== VKORC1L1 – Vitamin K epoxide reductase complex subunit 1-like protein 1, Homo sapiens (entries 1 to 280 of 560) ==

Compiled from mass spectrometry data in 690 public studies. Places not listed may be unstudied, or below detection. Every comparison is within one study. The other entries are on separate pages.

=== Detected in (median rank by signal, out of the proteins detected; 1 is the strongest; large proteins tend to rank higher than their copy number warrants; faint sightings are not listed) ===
  NCI-H660 cells: no. 720 of 9500 (1 study)
  thoracic aorta: no. 830 of 6800 (1 study)
  blood outgrowth endothelial cells: no. 1000 of 8300 (1 study)
  sperm: no. 860 of 5000 (5 studies, 520 to 2100)
  HT-29 cells: no. 1200 of 8300 (4 studies, 790 to 4300)
  cultured adipocytes: no. 1100 of 6000 (1 study)
  iPSC-derived dopaminergic neurons: no. 1300 of 8800 (1 study)
  liver endothelial cells: no. 1300 of 8400 (1 study)
  pelvis bone marrow: no. 1100 of 5500 (1 study)
  iPSC-derived endothelial cells: no. 1200 of 6700 (1 study)
  patient-derived tumoroids: no. 1200 of 6600 (1 study)
  HMy2.C1R cells: no. 1300 of 7700 (1 study)
  diffuse intrinsic pontine glioma cells: no. 950 of 3800 (1 study)
  Panc 10.05 cells: no. 1100 of 5500 (1 study)
  jejunal enterocytes: no. 1300 of 6200 (1 study)
  cardiac endothelial cells: no. 1500 of 8400 (1 study)
  2-cell embryo: no. 1300 of 6100 (1 study)
  LGG275 astrocytoma cells: no. 1300 of 5300 (1 study)
  lung endothelial cells: no. 1600 of 8500 (1 study)
  jejunal enteroids: no. 1500 of 6700 (1 study)
  brain endothelial cells: no. 1700 of 8500 (1 study)
  glioma stem cells: no. 1500 of 7000 (1 study)
  skull bone marrow: no. 1200 of 4300 (1 study)
  cholangiocytes: no. 1600 of 7500 (1 study)
  kidney endothelial cells: no. 1700 of 8500 (1 study)
  endothelial colony forming cells: no. 1700 of 8300 (1 study)
  aortic endothelial cells: no. 1700 of 8600 (1 study)
  subcutaneous adipose tissue: no. 1200 of 3900 (3 studies, 680 to 2300)
  placenta barrier model: no. 1600 of 7000 (1 study)
  OV231 cells: no. 1600 of 7200 (1 study)
  jejunal mucosa: no. 1600 of 6400 (1 study)
  glioblastoma stem cells: no. 970 of 2500 (1 study)
  germinal vesicle oocytes: no. 1500 of 6000 (1 study)
  primary hepatocytes: no. 1400 of 4900 (3 studies, 1200 to 2100)
  colorectal cancer organoids: no. 1600 of 6300 (2 studies, 580 to 2600)
  HaCaT cells: no. 1900 of 8400 (3 studies, 1100 to 4300)
  IMR-90 cells: no. 1800 of 7500 (1 study)
  Flp-In T-REx 293 cells: no. 1900 of 8300 (1 study)
  visceral adipose tissue: no. 1000 of 2400 (2 studies, 760 to 1300)
  H441 cells: no. 1800 of 7600 (3 studies, 1300 to 1900)
  CD8+ T cells: no. 1100 of 2900 (1 study)
  amniotic fluid cells: no. 1100 of 2700 (1 study)
  MOLM-13 cells: no. 1900 of 7600 (2 studies, 690 to 3000)
  OE33 cells: no. 1600 of 5500 (1 study)
  bile duct: no. 1500 of 4600 (1 study)
  neural stem cells: no. 2000 of 8400 (2 studies, 1800 to 2200)
  RD cells: no. 1900 of 7700 (2 studies, 1500 to 2300)
  skeletal muscle: no. 1300 of 3600 (6 studies, 1000 to 2000)
  sputum: no. 1100 of 2600 (1 study)
  MDA-MB-415 cells: no. 1400 of 4000 (1 study)
  LNCaP cells: no. 1700 of 6100 (6 studies, 1400 to 2400)
  OVCAR-3 cells: no. 2100 of 8700 (2 studies, 1100 to 3000)
  platelets: no. 1300 of 3500 (2 studies, 420 to 2200)
  OCI-Ly1 cells: no. 2000 of 7900 (1 study)
  iPSC-derived midbrain dopaminergic neurons: no. 1800 of 6800 (2 studies, 1000 to 2700)
  HUVEC: no. 1800 of 6500 (5 studies, 1600 to 2800)
  granulosa cells: no. 1700 of 5700 (1 study)
  iPSC-derived cardiomyocytes: no. 1800 of 6500 (3 studies, 1400 to 2700)
  neutrophils: no. 1600 of 5000 (1 study)
  glioblastoma cells: no. 1900 of 6800 (4 studies, 1700 to 2800)
  prostate cancer organoids: no. 1900 of 7100 (1 study)
  U2OS cells: no. 1900 of 6500 (10 studies, middle half 1700 to 2300)
  cultured cancer cells: no. 2100 of 8300 (1 study)
  peripheral blood mononuclear cells: no. 1800 of 5900 (2 studies, 1500 to 2100)
  PC-3 cells: no. 1800 of 5700 (6 studies, 1200 to 4000)
  DAOY cells: no. 1800 of 5900 (2 studies, 1100 to 2600)
  HFF-1 cells: no. 1700 of 5400 (3 studies, 920 to 3500)
  leukemic stem/progenitor cells: no. 2100 of 7800 (1 study)
  BT-474 cells: no. 2100 of 7700 (2 studies, 1200 to 3000)
  iPSC-derived neurons: no. 2000 of 6900 (5 studies, 820 to 2800)
  SW620 cells: no. 2000 of 6800 (3 studies, 1800 to 4200)
  BE(2)-C cells: no. 2100 of 7400 (1 study)
  lung adenocarcinoma cells: no. 2100 of 7100 (2 studies, 1800 to 2300)
  iPSC-derived cardiomyocyte differentiation culture: no. 1600 of 4400 (1 study)
  HepG2 cells: no. 2100 of 7200 (15 studies, middle half 1900 to 2700)
  temporal cortex: no. 1800 of 5300 (1 study)
  myocardium: no. 1900 of 6000 (1 study)
  MUTZ-3 cells: no. 1600 of 4200 (1 study)
  NCI-H1975 cells: no. 2200 of 7900 (1 study)
  U-87 MG cells: no. 2100 of 7400 (3 studies, 890 to 3800)
  DU145 cells: no. 2000 of 6200 (2 studies, 1400 to 2500)
  H1299 cells: no. 2200 of 7300 (3 studies, 1600 to 2800)
  vertebra bone marrow: no. 1900 of 5400 (1 study)
  MKL-1 cells (Homo sapiens with Merkel cell polyomavirus): no. 1600 of 3900 (1 study)
  MCF10A cells: no. 2200 of 7200 (5 studies, 1600 to 4800)
  occipital artery: no. 1700 of 4200 (1 study)
  semen: no. 1100 of 1800 (1 study)
  iPS cells: no. 2200 of 7100 (2 studies, 2100 to 2300)
  A2780 cells: no. 2200 of 7300 (3 studies, 2200 to 4800)
  pancreas: no. 2100 of 6200 (3 studies, 1800 to 3200)
  skeletal muscle fibers: no. 1300 of 2600 (2 studies, 1000 to 1600)
  QBI-293 cells: no. 2200 of 7000 (1 study)
  RH36 cells: no. 1700 of 4300 (1 study)
  myotubes: no. 1600 of 3700 (2 studies, 1400 to 1800)
  SK-N-BE(2)-C cells: no. 1800 of 4700 (1 study)
  fibroblasts: no. 1800 of 4700 (4 studies, 970 to 3000)
  patient-derived glioblastoma cells: no. 1700 of 4100 (1 study)
  MKN45 cells: no. 1300 of 2400 (1 study)
  SaOS-2 cells: no. 2300 of 7000 (1 study)
  MCF-7 cells: no. 2200 of 6400 (20 studies, middle half 2000 to 2500)
  CD4+ T cells: no. 2400 of 7700 (2 studies, 2000 to 2800)
  SK-N-BE(2) cells: no. 2400 of 7600 (1 study)
  mobilized peripheral blood CD34+ cells: no. 2500 of 8300 (1 study)
  SH-SY5Y cells: no. 2400 of 7500 (9 studies, middle half 2100 to 3000)
  exocrine pancreas: no. 2100 of 5800 (2 studies, 1200 to 3100)
  MV4-11 cells: no. 2300 of 7000 (4 studies, 1800 to 3400)
  bone marrow mesenchymal stromal cells: no. 1900 of 4800 (2 studies, 1500 to 2400)
  SW480 cells: no. 2500 of 7900 (5 studies, 1200 to 4300)
  valve interstitial cells: no. 2500 of 7600 (1 study)
  craniopharyngioma: no. 1700 of 3600 (1 study)
  ABC-1 cells: no. 1600 of 3300 (1 study)
  CD8+ CAR-T cells: no. 2300 of 6400 (1 study)
  intestinal organoid monolayers (Homo sapiens with microbial community): no. 2300 of 6300 (1 study)
  blood: no. 1700 of 3400 (1 study)
  hepatocytes: no. 1800 of 4100 (7 studies, 1200 to 2800)
  K562 cells: no. 2400 of 7000 (11 studies, middle half 2200 to 2800)
  H460 cells: no. 2300 of 6500 (1 study)
  AC16 cells: no. 2300 of 6500 (2 studies, 1700 to 2900)
  VCaP cells: no. 2300 of 6300 (2 studies, 2100 to 2500)
  iPSC-derived midbrain progenitor cells: no. 2400 of 6700 (1 study)
  temporal artery: no. 1900 of 4200 (1 study)
  lung: no. 2200 of 5800 (5 studies, 1200 to 3700)
  A549 cells: no. 2500 of 6900 (18 studies, middle half 2000 to 2900)
  synovial membrane: no. 2500 of 7000 (1 study)
  CaOV3 cells: no. 2100 of 5000 (1 study)
  KURAMOCHI cells: no. 2100 of 5100 (1 study)
  metastatic tumor: no. 1400 of 2100 (1 study)
  metastatic pancreatic ductal adenocarcinoma tumor: no. 2500 of 7000 (1 study)
  gastric cancer cell lines: no. 2600 of 7500 (1 study)
  skin fibroblasts: no. 2000 of 4500 (5 studies, 1400 to 3000)
  Panc-1 cells: no. 2400 of 6600 (5 studies, 1900 to 4100)
  dermal fibroblasts: no. 2300 of 5900 (5 studies, 1100 to 3300)
  MIA PaCa-2 cells: no. 2400 of 6100 (8 studies, middle half 2000 to 3400)
  brown adipocytes: no. 1700 of 3100 (1 study)
  DLD-1 cells: no. 2500 of 6600 (5 studies, 1900 to 4600)
  blood platelets: no. 1300 of 1900 (3 studies, 1200 to 2300)
  KM12C cells: no. 2500 of 6800 (1 study)
  differentiated neural progenitor cells: no. 2400 of 5900 (1 study)
  SW1710 cells: no. 1500 of 2500 (1 study)
  1411H cells: no. 1400 of 2100 (1 study)
  A673 cells: no. 2500 of 6300 (1 study)
  microglia: no. 2600 of 7200 (1 study)
  adrenal gland: no. 2300 of 5600 (2 studies, 1900 to 2700)
  ovarian tumor: no. 2700 of 7700 (2 studies, 2000 to 3400)
  low-grade serous ovarian cancer cells: no. 1800 of 3400 (1 study)
  HEK293T cells: no. 2500 of 6300 (22 studies, middle half 2200 to 3600)
  BLM cells: no. 2800 of 7700 (1 study)
  OCI-AML3 cells: no. 2100 of 4300 (3 studies, 1900 to 3600)
  3D bone model: no. 1800 of 3300 (1 study)
  monocyte-derived macrophages: no. 2300 of 5100 (4 studies, 1600 to 3000)
  NCI-H292 cells: no. 2400 of 6000 (1 study)
  MDA-MB-231 cells: no. 2500 of 6200 (13 studies, middle half 2200 to 3900)
  mature monocyte-derived dendritic cells (Homo sapiens with human herpesvirus 1): no. 1900 of 3800 (1 study)
  hepatic stellate cells: no. 2500 of 6400 (1 study)
  astrocytes: no. 2200 of 4800 (2 studies, 2000 to 2400)
  trophectoderm-like cells: no. 3000 of 8600 (1 study)
  A375R cells: no. 2400 of 5600 (1 study)
  OVSAHO cells: no. 2300 of 5000 (1 study)
  iPSC-derived cardioids: no. 2200 of 4600 (1 study)
  soleus muscle: no. 2200 of 4700 (2 studies, 2100 to 2400)
  bladder cancer cell lines: no. 2300 of 4900 (1 study)
  GP2d cells: no. 2700 of 6700 (1 study)
  Ewing sarcoma xenograft tumors (Homo sapiens with Mus musculus): no. 2400 of 5600 (1 study)
  pluripotent stem cells: no. 2500 of 5600 (1 study)
  glioblastoma primary cells: no. 1800 of 3200 (1 study)
  HepaRG cells: no. 1600 of 2400 (1 study)
  hepatocyte-like cells: no. 1900 of 3300 (1 study)
  induced pluripotent stem cells: no. 2900 of 7800 (12 studies, middle half 2300 to 4200)
  proximal tubular epithelial cells: no. 2600 of 6400 (1 study)
  HAP1 cells: no. 2800 of 7100 (7 studies, 2400 to 4100)
  dentate gyrus: no. 2300 of 4900 (1 study)
  cardiac fibroblasts: no. 2100 of 3900 (1 study)
  pancreatic duct-like organoids: no. 2200 of 4200 (1 study)
  KM12SM cells: no. 2700 of 6700 (1 study)
  blastocyst: no. 2500 of 5800 (1 study)
  liver metastasis: no. 2800 of 7000 (1 study)
  podocytes: no. 1700 of 2400 (1 study)
  neurons: no. 2500 of 5800 (1 study)
  KG-1 cells: no. 2600 of 6000 (1 study)
  HPAF-II cells: no. 2400 of 4900 (1 study)
  NB4 cells: no. 2400 of 4900 (2 studies, 2300 to 2400)
  HT-1080 cells: no. 2700 of 6600 (2 studies, 2600 to 2800)
  NUGC-4 cells: no. 1600 of 2300 (1 study)
  T-REx-293 cells: no. 2800 of 7100 (2 studies, 2200 to 3400)
  skeletal muscle myotubes: no. 2000 of 3600 (1 study)
  SET-2 cells: no. 2600 of 5900 (1 study)
  skin: no. 1800 of 2800 (3 studies, 540 to 1900)
  A549 cells (Homo sapiens with Influenza A virus): no. 3100 of 8600 (3 studies, 2800 to 4500)
  iPSC-derived astrocytes: no. 2800 of 6800 (3 studies, 930 to 3300)
  LP-1 cells: no. 3100 of 8100 (1 study)
  OE19 cells: no. 1900 of 3200 (1 study)
  JHOC-5 cells: no. 2800 of 6900 (2 studies, 2600 to 3000)
  PSN1 cells: no. 3200 of 8900 (1 study)
  iPSC-derived microglia: no. 2800 of 6700 (2 studies, 2600 to 3000)
  SK-BR-3 cells: no. 2300 of 4400 (2 studies, 1500 to 3100)
  NCI-H2030 cells: no. 2600 of 5600 (2 studies, 2300 to 2800)
  brain organoids (Homo sapiens with Oropouche virus): no. 2500 of 5200 (1 study)
  Tig120 fibroblasts: no. 2000 of 3500 (1 study)
  22Rv1 cells: no. 2800 of 6700 (3 studies, 2300 to 4200)
  breast: no. 2800 of 6600 (2 studies, 1600 to 4100)
  ME-1 cells: no. 2600 of 5800 (1 study)
  HL-60 cells: no. 2700 of 5800 (2 studies, 2200 to 3100)
  Huh7 cells: no. 3000 of 7400 (7 studies, 950 to 5900)
  telencephalic organoids: no. 2700 of 5900 (1 study)
  cortical organoids: no. 2300 of 4100 (2 studies, 2200 to 2400)
  Capan-2 cells: no. 2500 of 4900 (1 study)
  THP-1 macrophages: no. 2600 of 5200 (6 studies, 1100 to 3300)
  anterior lens capsule: no. 2600 of 5500 (1 study)
  RS4;11 cells: no. 2700 of 5800 (1 study)
  HEK293 cells: no. 3000 of 7100 (30 studies, middle half 2400 to 3800)
  Hs 578T cells: no. 2700 of 5800 (1 study)
  monocyte-derived mature dendritic cells (Homo sapiens with Human alphaherpesvirus 1): no. 2300 of 3900 (1 study)
  colorectal tumor: no. 2800 of 6100 (3 studies, 2600 to 3400)
  Jurkat cells: no. 3100 of 7500 (7 studies, 1600 to 3800)
  rectal cancer: no. 2300 of 4000 (1 study)
  cardiac microtissue: no. 2100 of 3300 (1 study)
  osteoblasts: no. 3100 of 7100 (1 study)
  cerebral organoids: no. 2800 of 6100 (6 studies, 1800 to 4700)
  blood neutrophils: no. 2300 of 4000 (6 studies, 96 to 2700)
  SF188 cells: no. 1900 of 2800 (1 study)
  iPSC-derived neuronal cells: no. 3200 of 7600 (1 study)
  HCT-15 cells: no. 2800 of 5900 (2 studies, 1900 to 3700)
  SKM-1 cells: no. 2800 of 6000 (1 study)
  Huh7 cells (Homo sapiens with SARS coronavirus): no. 2900 of 6500 (1 study)
  A549-hACE2 cells (Homo sapiens with Severe acute respiratory syndrome coronavirus 2): no. 3000 of 6700 (1 study)
  peripheral blood leukemia cells: no. 2800 of 5600 (3 studies, 2500 to 3500)
  A549 cells (Homo sapiens with Influenza B virus): no. 2700 of 5300 (1 study)
  pancreatic islets: no. 3100 of 6900 (1 study)
  THP-1 cells: no. 2900 of 6100 (8 studies, middle half 2300 to 3400)
  IGROV1 cells: no. 2700 of 5200 (1 study)
  melanoma: no. 2600 of 4800 (1 study)
  iPSC-derived neural cells: no. 3400 of 8300 (1 study)
  Calu-3 cells (Homo sapiens with Severe acute respiratory syndrome coronavirus 2): no. 3200 of 7400 (3 studies, 920 to 4700)
  astrocytes (Homo sapiens with Severe acute respiratory syndrome coronavirus 2): no. 2800 of 5600 (1 study)
  Ishikawa cells: no. 2700 of 5400 (2 studies, 2400 to 3100)
  UT-7 cells: no. 2900 of 5900 (1 study)
  KM12 cells: no. 3100 of 6700 (1 study)
  GAMG cells: no. 3100 of 7000 (2 studies, 2000 to 4300)
  white matter: no. 2300 of 3600 (1 study)
  SNU-C5 cells (Homo sapiens with Escherichia coli): no. 3600 of 9100 (1 study)
  HFF-1 cells (Homo sapiens with Human betaherpesvirus 5): no. 2700 of 5100 (1 study)
  HCT116 cells: no. 3000 of 6500 (16 studies, middle half 2500 to 3700)
  coronary artery endothelial cells: no. 2600 of 4800 (1 study)
  trophoblast stem cells: no. 2700 of 5200 (2 studies, 2400 to 3000)
  Merkel cell carcinoma xenograft tumor (Homo sapiens with Mus musculus): no. 3900 of 11000 (1 study)
  mesangial cells: no. 3100 of 6800 (1 study)
  astrocytes (Homo sapiens with Human immunodeficiency virus 1 with Severe acute respiratory syndrome coronavirus 2): no. 2800 of 5600 (1 study)
  double-positive cells: no. 2900 of 5800 (1 study)
  iPSC-derived macrophages: no. 2800 of 5300 (3 studies, 1700 to 3600)
  mature monocyte-derived dendritic cells: no. 2300 of 3800 (1 study)
  MCF7 and T47D cells: no. 3300 of 7400 (1 study)
  hippocampal graft (Homo sapiens with Mus musculus): no. 3300 of 7600 (1 study)
  liver: no. 2700 of 4900 (13 studies, middle half 2000 to 3000)
  HSMM-C3 cells: no. 2500 of 4100 (1 study)
  synovial fibroblasts: no. 3000 of 6000 (1 study)
  pericytes: no. 3100 of 6500 (1 study)
  MM6 cells: no. 3000 of 5900 (1 study)
  HCC1937 cells: no. 2500 of 4100 (1 study)
  N/TERT-1 keratinocytes: no. 3200 of 6900 (1 study)
  MO3.13 cells: no. 2200 of 3200 (1 study)
  A549-hACE2 cells: no. 3200 of 6700 (1 study)
  mesenchymal stem cells: no. 2300 of 3300 (3 studies, 890 to 4200)
  kidney organoids: no. 2500 of 4200 (1 study)
  MOLT-4 cells: no. 3100 of 6100 (1 study)
  MEG-01 cells: no. 3400 of 7300 (2 studies, 2000 to 4800)
  gingival fibroblasts (Homo sapiens with Human alphaherpesvirus 1): no. 2900 of 5200 (1 study)
  pancreatic stellate cells: no. 2600 of 4200 (1 study)
  SK-MEL-2 cells: no. 3200 of 6600 (1 study)
  SNU-C5 cells: no. 3600 of 8000 (1 study)
  1BR3-hTERT cells: no. 3400 of 7400 (1 study)
  MM.1S cells: no. 3100 of 5900 (5 studies, 2000 to 4300)
  left ventricle: no. 3200 of 6200 (3 studies, 2700 to 3400)
  occipital cortex: no. 2500 of 3800 (1 study)
  neural progenitor cells: no. 3400 of 7300 (3 studies, 2400 to 4100)
  NT2-D1 cells: no. 2900 of 5000 (1 study)
  low-grade serous ovarian carcinoma cell lines: no. 3000 of 5500 (1 study)
  stem cell-derived cardiomyocyte aggregates: no. 2600 of 4000 (1 study)
  A431 cells: no. 2700 of 4400 (3 studies, 1500 to 2900)
  RCC4 cells: no. 3200 of 6300 (1 study)
  WaGa cells (Homo sapiens with Merkel cell polyomavirus): no. 2600 of 4200 (1 study)